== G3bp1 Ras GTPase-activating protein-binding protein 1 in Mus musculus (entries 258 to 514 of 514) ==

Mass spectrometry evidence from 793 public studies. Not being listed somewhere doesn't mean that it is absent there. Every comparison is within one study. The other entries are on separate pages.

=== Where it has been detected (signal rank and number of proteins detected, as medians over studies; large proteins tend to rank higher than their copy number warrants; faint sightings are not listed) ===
• right ventricle; no. 1500 of 4900 (3 studies, 960 to 1700)
• gastrocnemius muscle; no. 1300 of 3400 (5 studies, 500 to 2000)
• thoracic aorta; no. 1900 of 7900 (1 study)
• mini-oocytes; no. 1700 of 6000 (1 study)
• hippocampal CA pyramidal cell layer; no. 1400 of 3800 (1 study)
• kidney glomerulus; no. 2100 of 8800 (1 study)
• sciatic nerve; no. 1700 of 5500 (6 studies, 1000 to 2300)
• lens fiber cells; no. 1100 of 2300 (1 study)
• heart infarct border zone; no. 1200 of 2900 (1 study)
• GT1-7 cells; no. 1400 of 3700 (1 study)
• cortical astrocytes; no. 1400 of 3900 (2 studies, 590 to 2300)
• marginal zone B cells; no. 1700 of 4900 (1 study)
• brown adipose tissue; no. 1600 of 4600 (9 studies, middle half 1500 to 2100)
• splenic marginal zone B cells; no. 1700 of 4900 (1 study)
• cerebellum; no. 1600 of 4500 (10 studies, middle half 1500 to 1900)
• frontal cortex; no. 1800 of 5400 (2 studies, 1400 to 2100)
• splenic red pulp macrophages; no. 1900 of 6400 (1 study)
• oocytes and preimplantation embryos; no. 1300 of 2600 (1 study)
• cortico-hippocampal neurons; no. 1500 of 3800 (1 study)
• bone marrow-derived dendritic cells; no. 1300 of 2900 (2 studies, 1000 to 1600)
• subcutaneous adipose tissue; no. 2000 of 6200 (2 studies, 1700 to 2200)
• tendon; no. 1500 of 3600 (1 study)
• kidney tubules; no. 2000 of 6100 (2 studies, 1900 to 2000)
• subcutaneous white adipose tissue; no. 2000 of 6100 (3 studies, 1800 to 2200)
• ascites; no. 970 of 1500 (2 studies, 740 to 1200)
• sublingual gland; no. 1600 of 3900 (1 study)
• embryo; no. 1900 of 5400 (2 studies, 250 to 3500)
• peritoneal mast cells; no. 1800 of 4700 (1 study)
• hippocampal slice culture; no. 1100 of 1800 (1 study)
• liver-recruited macrophages; no. 1800 of 4600 (1 study)
• hypothalamus; no. 2100 of 6300 (5 studies, 1100 to 3400)
• primary neurons; no. 2500 of 9200 (1 study)
• quadriceps muscle; no. 1500 of 3100 (3 studies, 1200 to 2400)
• kidney cortex; no. 1100 of 1700 (2 studies, 1100 to 1200)
• blood basophils; no. 1600 of 3700 (1 study)
• cultured hippocampal neurons; no. 1800 of 4400 (1 study)
• muscle-tendon junction; no. 1600 of 3400 (1 study)
• cortical GFP-negative cells; no. 1800 of 3900 (2 studies, 1200 to 2300)
• epididymal white adipose tissue; no. 2000 of 4800 (5 studies, 460 to 3200)
• brainstem; no. 2100 of 5000 (2 studies, 1400 to 2800)
• submandibular gland; no. 1900 of 3900 (1 study)
• striatum; no. 2400 of 6100 (6 studies, 1900 to 4500)
• late 2-cell embryo; no. 2300 of 5200 (2 studies, 2100 to 2400)
• olfactory bulb; no. 1900 of 3600 (3 studies, 1600 to 2400)
• hippocampus; no. 2200 of 4900 (30 studies, middle half 1900 to 2800)
• synovial fluid cells; no. 1800 of 3100 (1 study)
• midbrain; no. 2300 of 5100 (1 study)
• brain; no. 2400 of 5700 (32 studies, middle half 1900 to 2800)
• saliva; no. 1700 of 2700 (1 study)
• blood plasma; no. 1600 of 2400 (1 study)
• prefrontal cortex; no. 2600 of 6300 (2 studies, 2100 to 3100)
• cardiomyocytes; no. 2500 of 5800 (2 studies, 1300 to 3700)
• prostate; no. 1800 of 3100 (2 studies, 1800 to 1900)
• full-grown oocytes; no. 2100 of 3800 (2 studies, 2000 to 2300)
• lung neutrophils; no. 2200 of 4000 (2 studies, 2000 to 2400)
• cerebral cortex; no. 2500 of 5000 (13 studies, middle half 1900 to 2600)
• nucleus accumbens; no. 2600 of 5400 (1 study)
• cortex; no. 2400 of 4200 (3 studies, 1100 to 3700)
• corpus callosum; no. 2600 of 5100 (2 studies, 2600 to 2700)
• spinal cord; no. 2200 of 3500 (3 studies, 1400 to 3000)
• hippocampal graft (Homo sapiens with Mus musculus); no. 3300 of 7600 (1 study)
• circle of Willis; no. 2400 of 4000 (1 study)
• thalamus; no. 3600 of 8800 (1 study)
• late 1-cell embryo; no. 3200 of 5200 (2 studies, 3000 to 3300)
• MII oocytes; no. 3200 of 5200 (2 studies, 3100 to 3300)
• mammary xenograft tumor (Homo sapiens with Mus musculus); no. 4900 of 8100 (1 study)

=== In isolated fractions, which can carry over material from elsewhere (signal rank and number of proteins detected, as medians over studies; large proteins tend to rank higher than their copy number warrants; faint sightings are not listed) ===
• kidney, nuclear extract; no. 62 of 7200 (1 study)
• J774 macrophages, light membranes; no. 47 of 3100 (1 study)
• C2C12 cells, nucleus; no. 92 of 5800 (1 study)
• embryonic stem cells, acid-extracted histones; no. 42 of 720 (2 studies, 29 to 54)
• embryonic stem cells, nucleus; no. 120 of 5400 (2 studies, 100 to 150)
• liver, nuclear extract; no. 140 of 6500 (1 study)
• frontal cortex, synaptosomes; no. 120 of 3000 (1 study)
• iKras PDAC cells, RNA-bound proteins (OOPS interface); no. 100 of 2200 (1 study)
• lung, nuclear extract; no. 230 of 7400 (1 study)
• embryonic stem cells, cytosol; no. 160 of 3300 (1 study)
• RAW264.7 cells, phagosomes; no. 170 of 2800 (1 study)
• pluripotent stem cells, chromatin; no. 240 of 5600 (1 study)
• C2C12 cells, cytoplasm; no. 280 of 6900 (1 study)
• bone marrow, cytoplasm; no. 310 of 7300 (1 study)
• B16-F10 cells, protein aggregates; no. 160 of 1400 (1 study)
• embryonic fibroblasts, chromatin gradient fraction 5; no. 100 of 570 (1 study)
• iKras PDAC cells, OOPS organic phase; no. 230 of 2600 (1 study)
• embryonic stem cells, ribosome-associated proteins; no. 130 of 730 (1 study)
• small intestinal epithelial cells, membranes; no. 380 of 6400 (1 study)
• cancer-associated fibroblasts, culture medium; no. 280 of 3400 (1 study)
• hepatic stellate cells, cytosol; no. 270 of 3100 (1 study)
• embryonic fibroblasts, membranes; no. 300 of 3700 (1 study)
• bone marrow-derived macrophages, phagosomes; no. 230 of 2100 (1 study)
• small intestinal epithelial cells, cytosol; no. 390 of 4900 (1 study)
• MIN6 cells, culture medium; no. 190 of 1100 (1 study)
• pancreatic ductal adenocarcinoma cells, integrin adhesion complexes; no. 120 of 420 (1 study)
• embryonic fibroblasts, chromatin gradient fraction 4; no. 260 of 1900 (1 study)
• MH-S cells, extracellular vesicles; no. 390 of 4300 (1 study)
• embryonic tissues, ribosomes; no. 140 of 570 (1 study)
• embryonic stem cells, ribosome pellet; no. 160 of 730 (1 study)
• liver, extracellular matrix; no. 340 of 2800 (1 study)
• pancreas, soluble fraction; no. 420 of 4000 (1 study)
• embryonic stem cells, nuclear extract; no. 400 of 3200 (2 studies, 160 to 640)
• GT1-7 cells, mitochondria; no. 420 of 3400 (1 study)
• neocortex, polysomes; no. 320 of 2000 (1 study)
• hepatic stellate cells, membranes; no. 460 of 3900 (1 study)
• pancreatic cancer cells, culture medium; no. 400 of 2800 (1 study)
• 9091 pancreatic cancer cells, culture medium; no. 400 of 2700 (1 study)
• GT1-7 cells, light organelle pellet; no. 470 of 3500 (1 study)
• MC38 cells, culture medium; no. 330 of 1800 (1 study)
• macrophages, ribosomes; no. 320 of 1400 (1 study)
• embryonic fibroblasts, culture medium; no. 390 of 2200 (2 studies, 180 to 610)
• brown adipocytes, mitochondria; no. 520 of 3200 (1 study)
• 8661 pancreatic cancer cells, culture medium; no. 480 of 2600 (1 study)
• mesothelial cells, membranes; no. 730 of 6000 (1 study)
• bone marrow, membranes; no. 880 of 8500 (1 study)
• testis, 80S ribosomes; no. 360 of 1400 (1 study)
• bone marrow-derived dendritic cells, phagosomes; no. 460 of 2300 (1 study)
• bone marrow neutrophils, neutrophil extracellular traps; no. 670 of 4600 (1 study)
• mesothelial cells, cytosol; no. 650 of 4200 (1 study)
• liver, post-nuclear supernatant; no. 640 of 3800 (1 study)
• embryonic stem cells, mitotic chromosomes; no. 600 of 3100 (1 study)
• cortical neurons, membranes; no. 480 of 1900 (1 study)
• astrocytes, culture medium; no. 640 of 3400 (1 study)
• embryonic stem cells, chromatin; no. 650 of 3500 (4 studies, 430 to 2200)
• primary myoblasts, cytoplasm; no. 680 of 3800 (1 study)
• primary hepatocytes, culture medium; no. 590 of 2900 (1 study)
• pachytene/diplotene/diakinesis spermatocytes, chromatin; no. 500 of 2000 (1 study)
• stem cells, chromatin; no. 730 of 4300 (1 study)
• cortical cultures, culture medium; no. 570 of 2500 (1 study)
• retina, membranes; no. 740 of 4200 (1 study)
• E0771 LM2 cells, plasma membrane; no. 670 of 3300 (1 study)
• embryonic fibroblasts, cytoplasm; no. 520 of 2000 (1 study)
• bone marrow neutrophils, neutrophil extracellular traps (Mus musculus with SFTS virus); no. 770 of 4200 (1 study)
• embryonic fibroblasts, chromatin gradient fraction 2; no. 520 of 1900 (1 study)
• retina photoreceptor segments, photoreceptor segments; no. 690 of 3000 (1 study)
• cortical cultures, culture medium (Mus musculus with Human alphaherpesvirus 1); no. 650 of 2600 (1 study)
• liver, cytoplasm; no. 1100 of 6600 (1 study)
• neocortex, 80S ribosomes; no. 620 of 2200 (1 study)
• brain, nucleus; no. 760 of 3100 (1 study)
• gonadal white adipocytes, culture medium; no. 1200 of 6900 (1 study)
• intestinal organoids, mitochondria; no. 780 of 2700 (1 study)
• heart, membranes; no. 1200 of 4900 (1 study)
• cortical neuron soma, soma; no. 1300 of 5800 (1 study)
• brain microvessels, microvascular fragments; no. 1600 of 9100 (1 study)
• epiblast stem cells, chromatin; no. 1100 of 4000 (1 study)
• brain endothelial cells, extracellular vesicles; no. 1200 of 4900 (1 study)
• heart left ventricle, soluble fraction; no. 1100 of 3800 (1 study)
• liver, membranes; no. 1000 of 3500 (1 study)
• striatum, synaptosomes; no. 1800 of 7800 (1 study)
• cerebral cortex, cytosol; no. 2200 of 8200 (1 study)
• hippocampus, cytosol; no. 2200 of 7800 (1 study)

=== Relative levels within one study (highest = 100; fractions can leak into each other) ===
• thymus 100, spleen 40, lung 16, kidney 3
• blastocyst 100, morula 53, 8-cell embryo 29, 4-cell embryo 16, down to MII oocytes 6
• BV-2 cells 100, cultured microglia 36, microglia 22
• liver 100, kidney 94, brain 46
• small intestine 100, kidney 81, bone marrow 79, liver 70, down to brain 18
• paw skin 100, dorsal root ganglion 60, sciatic nerve 24, dorsal spinal cord 16
• fractions of neural stem cells: cytosol 100, whole 65, nucleus 27
• fractions of 4T1 cells: large extracellular vesicles 100, blebbisomes 75, 2800 g pellet 55, small extracellular vesicles 49, down to motile vesicles 15

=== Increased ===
• 8-cell embryo vs 4-cell embryo, in mouse oocytes and preimplantation embryos: 1.7-fold (n=3)
• LPS + IL-4 stimulation vs naive, in primary B cells from mouse lymph nodes, activated in culture: 3.4-fold (n=3)
• activated vs naive, in primary B cells from mouse lymph nodes: 3.1-fold (n=3)
• LPS and IL-4 (24 h) vs naive, in CD19+ B cells sorted from lymph nodes of adult C57BL/6 mice: 3-fold (n=3)
• anti-CD40 (40 h) vs naive, in B cells purified from lymph nodes of adult C57BL/6 mice: 1.6-fold (n=3)
• anti-CD40 + IL-4 (40 h) vs naive, in B cells purified from lymph nodes of adult C57BL/6 mice: 2.5-fold (n=3)
• anti-IgM (40 h) vs naive, in B cells purified from lymph nodes of adult C57BL/6 mice: 3-fold (n=3)
• anti-IgM + anti-CD40 (40 h) vs naive, in B cells purified from lymph nodes of adult C57BL/6 mice: 3.6-fold (n=3); this study has 2 more such comparisons
• blastocyst vs full-grown oocyte, in blastocysts from C57BL/6J female x PWK/PhJ male mice, cultured in vitro from 8-cell embryos vs full-grown oocytes of C57BL/6J female mice: 24-fold (n=2)
• leukemia with homozygous mutant IL7R vs control pro/pre-B cells, in sorted CD45-intermediate B220-intermediate IgM-negative pro- and pre-B cell precursors from bone marrow of mice: 1.5-fold (n=3)
• 24 h anti-CD3/CD28 activation vs resting, wild type, in naive CD4 T cells sorted from lymph nodes of mice: 3.1-fold (n=3)
• CD3/CD28 stimulation for 48 h vs not stimulated, Foxk1 knockout, in CD8+ T cells from wild-type mice: 3.2-fold (n=4)
• neonatal vs normal-hearing adult, in cochleae of male BALB/c mice vs cochleae of adult male BALB/c mice: 4.8-fold (n=3)
• Citrobacter rodentium infection (14 days) vs uninfected, in Dhps floxed mice, in isolated colonic epithelial cells of mice: 1.8-fold (n=4)
• wild-type C. rodentium-attached cells (6 dpi) vs uninfected, in EpCAM+ colonic epithelial cells sorted from distal colon of C57BL/6 mice: 1.4-fold (n=3)
• RAPIDASH eluate vs sucrose cushion pellet, in ribosome-associated proteins enriched by RAPIDASH from mouse E14 embryonic stem cells vs ribosome-containing sucrose cushion pellet from mouse E14 embryonic stem cells: 1.6-fold (n=3)
• 4 weeks high-fat diet then 4 weeks chow vs 8 weeks regular chow, in epididymal visceral white adipose tissue of mice: 1.8-fold (n=5)
• 48 h vs 0 h, in mouse embryonic stem cell-derived gastruloids: 1.5-fold (n=3)
• wild-type Citrobacter rodentium infection vs uninfected, in intestinal epithelial cells isolated from the colon of mice: 1.7-fold (n=2)
• late 2-cell embryo vs late 1-cell embryo, in mouse oocytes and preimplantation embryos: 2.1-fold (n=3)
• DEN-induced tumor vs nontumor tissue of DEN-treated mice, in mitochondria isolated from liver of adult C3H/HeJ mice: 3.8-fold (n=9)
• MYC-driven hepatocellular carcinoma (MYC on) vs normal liver (MYC off), in liver of LAP-tTA/tetO-MYC mice: 2.9-fold (n=9)
• IL-4 and IL-33 vs untreated, in cultured primary mouse mast cells: 1.8-fold (n=4)
• 4F mini-oocytes (day 21) vs in vivo fully grown oocytes, in oocyte-like cells (mini-oocytes) induced in culture from mouse embryonic stem cells vs fully grown oocytes collected from ovaries of mice: 1.6-fold (n=3)
• morula vs 8-cell embryo, in mouse oocytes and preimplantation embryos: 1.8-fold (n=3)
• 24 h activation with anti-CD3/CD28 vs resting, young mice, in naive CD4+ T cells purified from spleens of mice: 3.5-fold (n=3)
• Ube2h conditional knockout vs wild type, in sorted blood reticulocytes of mice: 1.3-fold (n=3)
• early pachytene vs zygotene spermatocytes, in sorted male germ cells from mouse testis: 1.9-fold (n=3)
• activated (CD11a-positive) vs control (CD11a-negative) CD4+ T cells, in wild-type mice, in flow-sorted splenic CD4+ T cells from Plasmodium chabaudi-infected mice at day 6 of infection: 2-fold (n=3)
• activated (CD11a-positive) vs control (CD11a-negative) CD4+ T cells, in P2rx7 knockout mice, in flow-sorted splenic CD4+ T cells from Plasmodium chabaudi-infected mice at day 6 of infection: 3.1-fold (n=3)
• smooth muscle-specific LRP1 knockout vs wild type, in superior mesenteric artery of 14-week-old mice: 1.6-fold (n=4)

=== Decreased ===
• Myc knockout vs control, in splenic follicular B cells from mice, sorted and activated in culture with anti-IgM and IL-4 for 24 h: 1.5-fold (n=3)
• M1 polarisation vs M0, wild-type macrophages, in conditioned medium (secretome) of cultured wild-type mouse bone marrow-derived macrophages: 2.9-fold (n=4)
• 4 weeks vs 1 week of age, in brain of C57BL/6J mice: 2.4-fold (n=9)
• day 4 neutrophils vs day 0 progenitors, control cells, in neutrophils differentiated from mouse Hoxb8 cells for 4 days vs mouse Hoxb8 cell-derived progenitors, before differentiation: 2.8-fold (n=3)
• differentiated enterocyte-like state (Wnt inhibition with IWP-2) vs crypt-like state (Wnt stimulation with CHIR99021), in mini-gut organoids grown from mouse Lgr5+ intestinal stem cells in Matrigel: 1.8-fold (n=3)
• differentiated (Wnt inhibition, IWP-2) vs crypt-like (Wnt stimulation, CHIR99021), in mini-gut organoids grown in Matrigel from mouse Lgr5+ intestinal stem cells: 1.8-fold (n=3)
• K6W-Ub transgenic vs wild type, at postnatal day 1, in whole lenses of postnatal day 1 C57BL/6J mice: 1.4-fold (n=3)
• E17 vs E15.5, in polysome fraction from neocortex of CD-1 mice: 1.7-fold (n=3)
• postnatal day 15 vs day 10, in oocytes isolated from mouse ovaries: 2.2-fold (n=6)
• postnatal day 21 vs day 15, in oocytes isolated from mouse ovaries: 1.7-fold (n=6)
• 24 h 2D culture of primary hepatocytes vs whole liver, in primary hepatocytes isolated from liver of adult male C57BL/6NTac mice and 2D-cultured vs liver of adult male C57BL/6NTac mice: 2.5-fold (n=8)
• IFN-γ activation vs resting, in phagosomes isolated from RAW264.7 mouse macrophages: 2.5-fold (n=3)
• old vs young, in back skin of mice: 1.4-fold (n=4)
• 4 weeks vs 1 week of age, in spleen of C57BL/6J mice: 1.6-fold (n=10)

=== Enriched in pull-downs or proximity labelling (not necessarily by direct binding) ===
• poly-dG pull-down vs poly-dA pull-down, in biotin-poly-dG (15-mer) pull-downs from brain lysate of 16-week-old C57BL/6J mice vs biotin-poly-dA (15-mer) pull-downs from brain lysate of 16-week-old C57BL/6J mice: 28-fold (n=2)
• anti-RBM5 rabbit antibody pull-down vs no-antibody control, wild type, in brain tissue of wild-type and R6/2 Huntington's disease model mice, co-immunoprecipitation: 3.2-fold (n=4)
• anti-RBM5 mouse antibody pull-down vs no-antibody control, R6/2 model, in brain tissue of wild-type and R6/2 Huntington's disease model mice, co-immunoprecipitation: quantified only in HD RBM5 mouse Ab (n=4)
• UV cross-linked vs non-cross-linked, wild type, in RNA-bound peptides from brain cells of 12-week-old wild-type and R6/2 Huntington's disease model mice: quantified only in WT UV (n=5)
• UV cross-linked vs non-cross-linked, R6/2 model, in RNA-bound peptides from brain cells of 12-week-old wild-type and R6/2 Huntington's disease model mice: 16-fold (n=5)
• anti-Menin pull-down vs control IgG pull-down, in cerebral cortex of E18.5 mouse embryos: 4.4-fold (n=2)
• anti-GR pull-down vs IgG pull-down, in wild-type cells, in anti-GR ChIP pull-downs from mouse embryonic fibroblasts: quantified only in wild-type GR (n=3)
• BirA*-Roquin-1 pull-down vs BirA* alone, in streptavidin pull-downs of BirA*-fusion proximity labeling in mouse embryonic fibroblasts (MEFs): 13-fold (n=4)
• FLAG-Eif4a2 isoform 1 pull-down vs empty FLAG vector, in anti-FLAG pull-downs from Eif4a2-knockout mouse embryonic stem cells: 90-fold (n=3)
• anti-RNAPII pull-down vs IgG control, auxin-treated cells (8 h), in immunoprecipitates from mouse DPY30-mAID embryonic stem cells: 2.1-fold (n=3)
• EED pull-down vs control IgG, in co-immunoprecipitations from wild-type mouse embryonic stem cells: quantified only in EED pull-down (n=3)
• HA-ZKSCAN3 pull-down vs GFP-expressing cells, in anti-HA pull-downs from mouse embryonic stem cells: quantified only in HA-ZKSCAN3 (n=3)
• HA ribosome pull-down vs control without HA, after transverse aortic constriction, in TRAP eluates from hearts of RiboTag mice: 2.3-fold (n=4)
• UV-crosslinked vs non-crosslinked oligo-dT pull-down, normoxia, in oligo-dT pull-downs of mRNA-bound proteins from mouse mIMCD-3 cells: 3.2-fold (n=4)
• UV-crosslinked vs non-crosslinked oligo-dT pull-down, hypoxia, in oligo-dT pull-downs of mRNA-bound proteins from mouse mIMCD-3 cells: 5.2-fold (n=3)
• wild-type SFPQ pull-down vs empty vector, in co-immunoprecipitations from mouse N2A cells expressing HA-tagged human SFPQ variants or empty vector: 4.7-fold (n=4)
• altSFPQ pull-down vs empty vector, in co-immunoprecipitations from mouse N2A cells expressing HA-tagged human SFPQ variants or empty vector: 4.8-fold (n=4)
• NLS-truncated SFPQ pull-down vs empty vector, in co-immunoprecipitations from mouse N2A cells expressing HA-tagged human SFPQ variants or empty vector: 4.6-fold (n=4)
• wild-type SFPQ pull-down vs empty vector, both under oxidative stress, in co-immunoprecipitations from mouse N2A cells expressing HA-tagged human SFPQ variants or empty vector: 3.3-fold (n=4); this study has 2 more such comparisons
• SRPK1 pull-down vs IgG control, in anti-SRPK1 and control IgG immunoprecipitates from adult mouse testis lysate: 13-fold (n=3)

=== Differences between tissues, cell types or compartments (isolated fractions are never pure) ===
• MoVes vs small EVs, in extracellular vesicles from mouse 4T1 breast cancer cells: 2.6-fold lower (n=3)
• MoVes vs large EVs, in extracellular vesicles from mouse 4T1 breast cancer cells: 7.1-fold lower (n=3)
• pericentric heterochromatin vs whole nuclei, brain, in Mus musculus brain: 28-fold lower (n=3)
• isolated brain endothelial cells vs full brain tissue, in Mus musculus: 2.1-fold higher (n=4)
• secretory progenitors and deep crypt secretory cells vs stem cells, in Mus musculus: 1.9-fold lower (n=3)
• GFP-positive interneurons vs GFP-negative cells, both sham, in Mus musculus: 3.3-fold higher (n=6)
• distal vs proximal colon epithelium, in Mus musculus: 1.6-fold lower (n=4)
• dorsal spinal cord vs dorsal root ganglia, in Mus musculus: 3.6-fold lower (n=6)
• kidney vs brain, in Mus musculus: 1.7-fold higher (n=2)
• kidney vs brain, in Mus musculus: 2-fold higher (n=2)
• kidney vs liver, ZT4, in Mus musculus nuclear extract: 1.7-fold higher (n=3)
• liver vs brain, in Mus musculus: 1.7-fold higher (n=2)
• liver vs brain, in Mus musculus: 2.1-fold higher (n=2)
• lung vs kidney, in Mus musculus: 5.6-fold higher (n=3)
• lung vs liver, ZT7, in Mus musculus nuclear extract: 2.6-fold lower (n=3)
• nucleus vs whole cell input, in mouse neural stem cells: 2.4-fold lower (n=4)
• nucleus vs cytosol, in mouse neural stem cells: 3.7-fold lower (n=4)
• pDC vs cDC1, in Mus musculus: 1.6-fold lower (n=4)
• outer nuclear layer vs photoreceptor segments, in control mice, in Mus musculus: 2.4-fold lower (n=6)
• TIS vs parental cell lysate, in Mus musculus T-cell blasts: 11-fold lower (n=3)
• exosomes vs parental cell lysate, in Mus musculus T-cell blasts: 15-fold lower (n=3)
• TIS vs parental cell lysate, in Mus musculus T-cell blasts: 360-fold lower (n=3)
• exosomes vs parental cell lysate, in Mus musculus T-cell blasts: 4.8-fold lower (n=3)
• thymus vs spleen, in Mus musculus: 2.2-fold higher (n=3)

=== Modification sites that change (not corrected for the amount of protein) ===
• S149 phosphorylation (P97855): chronic insulin vs untreated, both insulin-stimulated, in mouse 3T3-L1 adipocytes differentiated in culture: 1.8-fold higher (n=4)
• S149 phosphorylation (P97855): EPO vs untreated, wild-type JAK2, in mouse Ba/F3 pro-B cells expressing JAK2: 1.8-fold lower (n=4)
• S149 phosphorylation (P97855): Ybx1 shRNA knockdown vs non-targeting shRNA, in mouse Ba/F3 pro-B cells expressing JAK2 V617F: 1.5-fold higher (n=4)
• S229 phosphorylation (P97855): insulin (100 nM, 10 min) vs no insulin, in dexamethasone-treated cells, in mouse 3T3-L1 adipocytes differentiated in culture: 2.4-fold lower (n=4)
• S231 phosphorylation (P97855): chronic insulin vs untreated, both insulin-stimulated, in mouse 3T3-L1 adipocytes differentiated in culture: 1.6-fold higher (n=4)
• S231 phosphorylation (P97855): JAK2 V617F vs wild-type JAK2, both untreated, in mouse Ba/F3 pro-B cells expressing JAK2: 1.7-fold lower (n=4)
• S231 phosphorylation (P97855): 32 °C vs 37 °C, both in 350 mOsm/l medium, in quiescent primary lung fibroblasts from mice, grown to confluence in culture: 1.3-fold higher (n=2)
• T268 phosphorylation (P97855): quizartinib (24 h) vs untreated, in mouse Ba/F3 cells expressing FLT3-ITD with the insertion in the juxtamembrane domain: 1.8-fold lower (n=4)
• T268 phosphorylation (P97855): 30 min of epiblast-like cell induction vs untreated, in mouse embryonic stem cells (E14TG2a) differentiated towards epiblast-like cells: 3.5-fold lower (n=4)
• T268 phosphorylation (P97855): etoposide (0.5 µM, 4 h) vs untreated, in mouse embryonic stem cells grown in SILAC medium: 4.2-fold lower (n=2)
• T268 phosphorylation (P97855): day 3 vs day 1 after plating, wild-type Erk1, in mouse NIH3T3 cell clones stably expressing human Erk1: 3.6-fold lower (n=3)
• T268 phosphorylation (P97855): day 3 vs day 1 after plating, Erk1 R84H, in mouse NIH3T3 cell clones stably expressing human Erk1: 3.7-fold lower (n=3)